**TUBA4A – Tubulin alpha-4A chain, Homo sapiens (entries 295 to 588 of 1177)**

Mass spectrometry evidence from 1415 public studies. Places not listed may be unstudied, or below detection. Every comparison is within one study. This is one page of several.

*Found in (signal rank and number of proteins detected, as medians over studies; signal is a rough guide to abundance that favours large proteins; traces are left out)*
- N/TERT-1 keratinocytes	#670 of 6900 (1 study)
- 786-O cells	#350 of 1900 (2 studies, 310 to 390)
- U1 cells (Homo sapiens with Human immunodeficiency virus 1)	#650 of 6400 (1 study)
- DKFZ-BT40 cells	#610 of 5600 (1 study)
- soleus muscle	#560 of 4700 (2 studies, 83 to 1000)
- luminal progenitor cells	#620 of 5800 (1 study)
- Caki-1 cells	#380 of 2200 (3 studies, 310 to 1000)
- SNU-475 cells	#260 of 1000 (1 study)
- NCI-H1975 cells	#610 of 5500 (2 studies, 55 to 1200)
- dermis	#390 of 2300 (3 studies, 290 to 1500)
- leukocytes	#250 of 880 (1 study)
- sweat	#250 of 920 (2 studies)
- mural thrombus	#350 of 1700 (1 study)
- SW620 cells	#590 of 5000 (6 studies, 19 to 850)
- mammary gland	#260 of 950 (1 study)
- lens capsule	#220 of 680 (2 studies, 130 to 310)
- prefrontal cortex	#350 of 1600 (3 studies, 55 to 380)
- intestinal epithelial cell monolayers	#640 of 5500 (1 study)
- HaCaT cells	#410 of 2300 (10 studies, middle half 340 to 600)
- GAMG cells	#720 of 7000 (2 studies, 640 to 800)
- activated CD4+ T cells	#520 of 3400 (1 study)
- saliva (microbial community with Homo sapiens)	#300 of 1100 (1 study)
- WI-38 cells	#450 of 2500 (1 study)
- colorectal tumor	#560 of 4000 (5 studies, 22 to 1500)
- colon	#590 of 4300 (9 studies, middle half 430 to 690)
- pancreatic tumor epithelium	#500 of 3200 (1 study)
- A673 cells	#690 of 5900 (2 studies, 300 to 1100)
- right atrial appendage	#560 of 3900 (1 study)
- HEL92.1.7 cells	#680 of 5800 (1 study)
- femoral artery	#550 of 3600 (1 study)
- T47D cells	#620 of 4800 (7 studies, 28 to 3800)
- glioblastoma	#630 of 4800 (6 studies, 110 to 4200)
- cerebral thrombus	#210 of 530 (1 study)
- U-87 MG cells	#650 of 5200 (4 studies, 64 to 1200)
- esophageal epithelium	#460 of 2500 (1 study)
- A549 cells (Homo sapiens with Severe acute respiratory syndrome coronavirus 2)	#580 of 4100 (4 studies, 470 to 670)
- melanoma	#720 of 6100 (2 studies, 520 to 910)
- B cells	#500 of 2900 (3 studies, 18 to 4300)
- K562 cells	#730 of 6100 (21 studies, middle half 68 to 1300)
- pancreatic neuroendocrine neoplasm	#780 of 7000 (1 study)
- left atrium	#680 of 5300 (1 study)
- induced regulatory T cells	#560 of 3500 (1 study)
- A549-hACE2 cells (Homo sapiens with Severe acute respiratory syndrome coronavirus 2)	#780 of 6700 (1 study)
- HUVEC-CS cells	#730 of 5900 (1 study)
- NCH82 cells	#480 of 2600 (1 study)
- A549-hACE2 cells	#780 of 6700 (1 study)
- bone marrow plasma cells	#670 of 4900 (2 studies, 96 to 1200)
- primary hepatocytes	#670 of 4900 (3 studies, 420 to 730)
- A-498 cells	#700 of 5300 (2 studies, 570 to 840)
- colorectal cancer organoids	#660 of 4600 (4 studies, 19 to 2400)
- NB4 cells	#680 of 4900 (2 studies, 460 to 910)
- DLD-1 cells	#600 of 3800 (8 studies, middle half 120 to 870)
- SKM-1 cells	#760 of 6000 (1 study)
- U2OS cells	#790 of 6400 (15 studies, middle half 430 to 2200)
- THP-1 macrophages (Homo sapiens with Vaccinia virus)	#840 of 7200 (1 study)
- A549 cells (Homo sapiens with Influenza A virus)	#840 of 7100 (4 studies, 27 to 2400)
- pancreatic islets	#680 of 4700 (3 studies, 14 to 1000)
- diffuse intrinsic pontine glioma cells	#580 of 3300 (1 study)
- hTERT RPE-1 cells	#850 of 7100 (3 studies, 23 to 1500)
- fibroblasts (Homo sapiens with human cytomegalovirus)	#820 of 6600 (1 study)
- MV4-11 cells	#810 of 6300 (6 studies, 20 to 2700)
- LM3 cells	#740 of 5300 (1 study)
- 1BR3-hTERT cells	#880 of 7400 (1 study)
- U937 cells	#780 of 5800 (5 studies, 320 to 1600)
- midbrain organoids	#810 of 6300 (1 study)
- metastatic tumor	#470 of 2100 (1 study)
- pancreas	#620 of 3600 (6 studies, 44 to 960)
- SW1990 cells	#870 of 7000 (1 study)
- cervix	#220 of 460 (1 study)
- AML blasts	#800 of 5800 (2 studies, 600 to 1000)
- oral squamous cell carcinoma tissue	#440 of 1700 (1 study)
- T-ALL cells	#910 of 7500 (1 study)
- low-density neutrophils	#600 of 3200 (1 study)
- THP-1 macrophages	#670 of 4000 (10 studies, middle half 310 to 1100)
- esophagus	#560 of 2800 (6 studies, 130 to 1400)
- mitral valve	#460 of 1900 (2 studies, 220 to 710)
- A431 cells	#840 of 6200 (4 studies, 66 to 1700)
- saliva	#270 of 640 (6 studies, 150 to 500)
- enteroids	#850 of 6300 (1 study)
- placental villi	#610 of 3200 (1 study)
- PSN1 cells	#1000 of 8900 (1 study)
- MCF7 cells	#860 of 6200 (18 studies, middle half 170 to 2500)
- mature scar	#410 of 1400 (1 study)
- OKF6/TERT1 cells	#700 of 4100 (1 study)
- cancer cell lines	#890 of 6600 (1 study)
- SD-1 cells	#830 of 5700 (1 study)
- amniotic fluid cells	#520 of 2200 (2 studies, 340 to 700)
- pericytes	#890 of 6500 (1 study)
- EBC-1 cells	#780 of 5000 (2 studies, 140 to 1400)
- SQ20B cells	#630 of 3200 (1 study)
- drain fluid	#430 of 1500 (1 study)
- bile duct	#590 of 2800 (2 studies, 98 to 1100)
- RT-112 cells	#570 of 2600 (2 studies, 170 to 970)
- SCC61 cells	#650 of 3300 (1 study)
- Calu-3 cells	#970 of 7400 (2 studies, 360 to 1600)
- KM12 cells	#840 of 5500 (2 studies, 120 to 1600)
- lung tumor	#780 of 4700 (5 studies, 480 to 1700)
- JSQ-3 cells	#650 of 3300 (1 study)
- SNU-C5 cells (Homo sapiens with Escherichia coli)	#1100 of 9100 (1 study)
- synovial fluid	#250 of 490 (1 study)
- IMR-90 cells	#990 of 7500 (1 study)
- placental villi (Homo sapiens with Zika virus)	#650 of 3200 (1 study)
- tear fluid and conjunctival cells	#380 of 1100 (1 study)
- blood serum	#290 of 630 (3 studies, 290 to 300)
- CuFi-5 cells	#710 of 3700 (1 study)
- LS174T cells	#690 of 3500 (1 study)
- peripheral blood leukemia cells	#880 of 5600 (3 studies, 660 to 990)
- HL-60 cells	#880 of 5500 (4 studies, 330 to 1700)
- PC-3 and PC-3M cells	#610 of 2600 (1 study)
- RD cells	#1000 of 7700 (2 studies, 550 to 1500)
- HCC38 cells	#370 of 960 (1 study)
- thyroid gland	#750 of 4000 (3 studies, 22 to 1300)
- AsPC-1 cells	#750 of 4000 (3 studies, 540 to 1200)
- A549 cells (Homo sapiens with Human adenovirus C serotype 5)	#900 of 5600 (1 study)
- jejunal enterocytes	#940 of 6200 (1 study)
- lung	#660 of 3100 (9 studies, middle half 420 to 770)
- lung alveoli	#500 of 1700 (1 study)
- monocytes (Homo sapiens with Zika virus)	#640 of 2800 (1 study)
- granulosa cells	#770 of 4000 (4 studies, 8 to 1600)
- liver	#840 of 4700 (21 studies, middle half 430 to 970)
- umbilical cord blood	#570 of 2200 (1 study)
- intervertebral disc	#460 of 1400 (1 study)
- podocytes	#630 of 2700 (2 studies, 250 to 1000)
- peripheral blood AML blasts	#910 of 5500 (1 study)
- vertebral bone	#230 of 360 (1 study)
- THP-1 cells	#850 of 4600 (16 studies, middle half 590 to 1500)
- SNU-C5 cells	#1100 of 8000 (1 study)
- U251 cells	#840 of 4500 (2 studies, 440 to 1200)
- nasal epithelium ALI culture (Homo sapiens with Severe acute respiratory syndrome coronavirus 2)	#820 of 4300 (1 study)
- colon mucosa	#770 of 3700 (4 studies, 660 to 1400)
- dermal interstitial fluid	#460 of 1300 (1 study)
- Caco-2 cells	#890 of 4900 (6 studies, 310 to 4300)
- oocytes	#560 of 1900 (1 study)
- H1792 cells	#690 of 2900 (1 study)
- blood plasma	#310 of 570 (8 studies, middle half 240 to 320)
- pericytes (Homo sapiens with Severe acute respiratory syndrome coronavirus 2)	#1000 of 6500 (1 study)
- thoracic aorta	#1100 of 6800 (1 study)
- temporal artery	#840 of 4200 (1 study)
- monocyte-derived macrophages	#810 of 3900 (10 studies, middle half 180 to 1300)
- MDA-MB-468 cells	#1000 of 6200 (4 studies, 540 to 2400)
- mesangial cells	#1100 of 6800 (1 study)
- 22Rv1 cells	#940 of 5100 (6 studies, 16 to 3000)
- jejunal mucosa	#1100 of 6400 (1 study)
- KBM-7 cells	#1200 of 7500 (1 study)
- coronary artery smooth muscle cells	#800 of 3600 (2 studies, 700 to 900)
- uterine fluid	#660 of 2400 (1 study)
- synovial fibroblasts	#860 of 4100 (2 studies, 500 to 1200)
- pancreatic tumor	#960 of 5100 (4 studies, 850 to 1800)
- carotid artery	#260 of 370 (1 study)
- epithelium overlying fibroblastic foci	#680 of 2500 (1 study)
- JeKo-1 cells	#1000 of 5500 (1 study)
- nasal epithelium ALI culture	#890 of 4300 (1 study)
- A549-ACE2 cells (Homo sapiens with Severe acute respiratory syndrome coronavirus 2)	#1000 of 5700 (3 studies, 890 to 1400)
- dental plaque (microbial community with Homo sapiens)	#680 of 2500 (1 study)
- SET-2 cells	#1000 of 5900 (1 study)
- bone marrow	#850 of 3800 (2 studies, 770 to 920)
- muscle-tendon tissue	#750 of 3000 (1 study)
- Capan-2 cells	#680 of 2400 (3 studies, 170 to 870)
- paraganglioma	#810 of 3500 (1 study)
- reticulocytes	#470 of 1200 (1 study)
- proximal tubular epithelial cells	#1100 of 6400 (1 study)
- T24 cells	#920 of 4400 (4 studies, 760 to 1100)
- aqueous humor	#500 of 1300 (2 studies, 200 to 800)
- MOLM-13 cells	#1100 of 5800 (3 studies, 450 to 1800)
- adrenal medulla	#690 of 2400 (1 study)
- HepG2 cells	#1200 of 6700 (15 studies, middle half 390 to 2300)
- kidney tubulointerstitium	#1200 of 6800 (1 study)
- A549-ACE2 cells (Homo sapiens with Severe acute respiratory syndrome-related coronavirus)	#1100 of 5700 (1 study)
- myoblasts (Homo sapiens with Zika virus)	#810 of 3300 (1 study)
- neural retina	#400 of 810 (1 study)
- pericytes (Homo sapiens with Human immunodeficiency virus 1 with Severe acute respiratory syndrome coronavirus 2)	#1100 of 6500 (1 study)
- ACHN cells	#840 of 3400 (1 study)
- kidney tubular epithelial cells	#1400 of 9200 (1 study)
- pheochromocytoma cells	#870 of 3600 (1 study)
- gastric tumor stroma	#570 of 1500 (1 study)
- A549-ACE2 cells	#1100 of 5700 (3 studies, 1100 to 1500)
- breast lobules	#440 of 900 (1 study)
- craniopharyngioma	#880 of 3600 (1 study)
- dermal microvascular endothelial cells	#1200 of 6700 (2 studies, 770 to 1600)
- synovial membrane	#1200 of 7000 (1 study)
- induced pluripotent stem cells	#1200 of 6700 (16 studies, middle half 590 to 1600)
- SCC-25 cells	#840 of 3300 (1 study)
- tonsil	#880 of 3600 (2 studies, 53 to 1700)
- MUTZ-3 cells	#960 of 4200 (1 study)
- K029A cells	#1200 of 6300 (1 study)
- intracellular in epithelial cells (Pseudomonas aeruginosa with Homo sapiens)	#970 of 4200 (1 study)
- premotor cortex	#900 of 3700 (1 study)
- liver spheroids	#910 of 3700 (2 studies, 160 to 1700)
- Burkitt lymphoma tumor	#1000 of 4900 (1 study)
- medulloblastoma	#1300 of 7700 (2 studies, 38 to 2600)
- UT-7 cells	#1100 of 5900 (1 study)
- MOLT-16 cells	#870 of 3400 (1 study)
- RKO cells	#1100 of 5600 (8 studies, middle half 580 to 1700)
- SK-OV-3 cells	#880 of 3400 (4 studies, 420 to 1400)
- NCI-H292 cells	#680 of 2000 (1 study)
- OCI-AML5 cells	#1200 of 5900 (1 study)
- HAP1 cells	#1300 of 7000 (9 studies, middle half 33 to 2600)
- 293T cells	#1300 of 7600 (1 study)
- urine	#710 of 2100 (4 studies, 450 to 1500)
- cartilage chondrocytes	#850 of 3100 (1 study)
- macrophages	#920 of 3600 (2 studies, 370 to 1500)
- myoblasts	#800 of 2700 (2 studies, 790 to 810)
- RMG-1 cells	#780 of 2500 (1 study)
- honeycomb cyst airway	#920 of 3500 (1 study)
- SUIT-2 cells	#750 of 2300 (2 studies, 620 to 870)
- tumor pericytes	#1200 of 5600 (1 study)
- tubulointerstitium	#560 of 1300 (1 study)
- MDA-MB-415 cells	#1000 of 4000 (1 study)
- ERα-CALUX cells	#1100 of 4700 (1 study)
- RH36 cells	#1000 of 4300 (1 study)
- SNU-423 cells	#1300 of 6600 (1 study)
- Huh7 cells	#1300 of 7300 (10 studies, middle half 200 to 2800)
- hepatic stellate cells	#1300 of 6400 (1 study)
- BEAS-2B cells	#1100 of 5100 (2 studies, 940 to 1300)
- MDA-MB-231 cells	#1000 of 4200 (37 studies, middle half 470 to 1600)
- 293T cells (Homo sapiens with Severe acute respiratory syndrome coronavirus 2)	#1400 of 7600 (1 study)
- LN-18 cells	#760 of 2300 (1 study)
- iPSC-derived midbrain dopaminergic neurons	#1300 of 6800 (2 studies, 1200 to 1400)
- LX-2 cells	#1400 of 7300 (2 studies, 23 to 2700)
- skull bone marrow	#1100 of 4300 (1 study)
- umbilical vein endothelial cells	#1000 of 4100 (6 studies, 10 to 2900)
- thymus	#890 of 3100 (1 study)
- breast	#770 of 2300 (6 studies, 75 to 1100)
- giant cell tumor of bone cells	#1400 of 7000 (1 study)
- glomerulus	#700 of 1800 (5 studies, 360 to 1300)
- pancreatic ductal adenocarcinoma cells	#620 of 1400 (1 study)
- iris	#860 of 2800 (1 study)
- iPSC-derived astrocytes	#1300 of 6800 (3 studies, 250 to 1600)
- adipose-derived stem cells	#910 of 3100 (1 study)
- ovarian tumor	#1400 of 7300 (3 studies, 87 to 1500)
- PL-21 cells	#1200 of 5700 (1 study)
- BxPC-3 cells	#880 of 2800 (4 studies, 38 to 1200)
- epiretinal membrane	#560 of 1200 (1 study)
- small airway	#850 of 2600 (1 study)
- HSC-6 cells	#950 of 3200 (1 study)
- circulating osteoprogenitor cells	#900 of 2900 (1 study)
- PL45 cells	#840 of 2500 (1 study)
- CD34+ bone marrow cells	#1100 of 4100 (1 study)
- HK-2 cells (Homo sapiens with Severe acute respiratory syndrome coronavirus 2)	#1100 of 4300 (1 study)
- hepatocytes	#1000 of 3500 (7 studies, 600 to 1400)
- OCI-AML2 cells	#1200 of 5200 (2 studies, 1100 to 1300)
- SW48 cells	#1000 of 3400 (1 study)
- OVCAR-8 cells	#1400 of 6300 (2 studies, 41 to 2700)
- alveoli	#650 of 1400 (1 study)
- VCaP cells	#1500 of 7100 (1 study)
- cervical squamous cell carcinoma cells	#1400 of 6300 (1 study)
- teratoma	#1000 of 3400 (1 study)
- sperm	#1200 of 4500 (6 studies, 26 to 2400)
- HCT116 cells	#1300 of 5400 (30 studies, middle half 700 to 1900)
- spleen	#1000 of 3200 (1 study)
- PLB-985 cells	#1300 of 5900 (1 study)
- BJ-5ta cells	#1400 of 6400 (1 study)
- CFPAC-1 cells	#830 of 2200 (2 studies, 610 to 1000)
- Caki-2 cells	#810 of 2100 (2 studies, 610 to 1000)
- AGS cells	#1300 of 5300 (3 studies, 80 to 2700)
- nasal mucosa	#880 of 2400 (2 studies, 490 to 1300)
- cultured cancer cells	#1600 of 8300 (1 study)
- SH-SY5Y cells	#1700 of 8400 (9 studies, middle half 21 to 2600)
- astrocytes (Homo sapiens with Severe acute respiratory syndrome coronavirus 2)	#1300 of 5600 (1 study)
- gingival fibroblasts (Homo sapiens with Human alphaherpesvirus 1)	#1300 of 5200 (1 study)
- OCI cells	#980 of 2900 (1 study)
- Mono-Mac-6 cells	#1400 of 6000 (1 study)
- fibroblastic foci	#820 of 2000 (2 studies, 610 to 1000)
- HEK293 Flp-In cells	#1700 of 8400 (1 study)
- prostate tumor xenograft	#710 of 1500 (1 study)
- HCC1937 cells	#1200 of 4100 (1 study)
- duodenum	#710 of 1500 (1 study)
- NALM-6 cells	#1700 of 8100 (1 study)
- bone marrow mesenchymal stromal cells	#1300 of 4800 (2 studies, 990 to 1600)
- HFFF-TERT fibroblasts	#1400 of 5700 (1 study)
- pleura	#1400 of 5500 (1 study)
- HFFF-TERT fibroblasts (Homo sapiens with Vaccinia virus)	#1400 of 5800 (1 study)
- HaCaT cells (Homo sapiens with Human alphaherpesvirus 1)	#1400 of 5800 (1 study)
- pancreatic duct-like organoids	#1400 of 5200 (2 studies, 220 to 2500)
- NUGC cells	#910 of 2200 (1 study)
- retinal pigment epithelium	#1600 of 7100 (1 study)
- KMS-34 cells	#1300 of 4700 (1 study)
- DAOY cells	#1500 of 5900 (2 studies, 740 to 2300)
- cerebral organoids	#1500 of 6100 (5 studies, 58 to 3100)
- MDA-MB-436 cells	#800 of 1600 (1 study)
- SU.86.86 cells	#1800 of 7900 (1 study)
- trophectoderm stem cells	#1100 of 3000 (1 study)
- bone marrow reticulocytes	#820 of 1700 (1 study)
- urothelial cells	#1700 of 7500 (1 study)
- colon submucosa/wall	#1100 of 3000 (1 study)
- fibroblasts	#1600 of 6800 (5 studies, 1000 to 3900)
- H1944 cells	#1000 of 2700 (1 study)
- pancreatic cancer cell lines	#1200 of 3500 (1 study)
- SeAx cells	#1200 of 3500 (1 study)
- LOUCY cells	#1200 of 3600 (1 study)
- MRC-5 cells (Homo sapiens with Simian adenovirus Y25 with Severe acute respiratory syndrome coronavirus 2)	#1600 of 5900 (1 study)
- carotid atherosclerotic plaque	#830 of 1600 (1 study)
- adipocytes	#1300 of 3700 (2 studies, 590 to 1900)
- bone marrow leukemic blasts	#970 of 2200 (1 study)